DG 20:0_22:1

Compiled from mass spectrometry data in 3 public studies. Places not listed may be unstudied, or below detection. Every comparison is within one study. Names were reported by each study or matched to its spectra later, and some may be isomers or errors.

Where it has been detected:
* feces (Mus musculus) | 1 study
* liver tumor (Mus musculus) | 1 study

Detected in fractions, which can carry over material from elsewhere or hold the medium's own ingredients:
* SH-SY5Y cells, endolysosomes (Homo sapiens) | 1 study